== VC_2414 (Pyruvate dehydrogenase E1 component) in Vibrio cholerae ==

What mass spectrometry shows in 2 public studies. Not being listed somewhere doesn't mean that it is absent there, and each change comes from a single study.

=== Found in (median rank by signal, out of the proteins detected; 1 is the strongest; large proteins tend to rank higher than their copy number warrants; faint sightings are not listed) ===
• cultured cells [rank 6 of 2200 (1 study)]

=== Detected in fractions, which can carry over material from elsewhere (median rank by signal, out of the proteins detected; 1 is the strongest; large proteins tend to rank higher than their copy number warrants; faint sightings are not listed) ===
• cultured cells, membranes [rank 3 of 1700 (1 study)]

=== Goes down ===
• rpoN knockout vs wild type [Vibrio cholerae cells]: 1.6x (n=4)
• luxO knockout vs wild type [Vibrio cholerae cells]: 1.4x (n=4)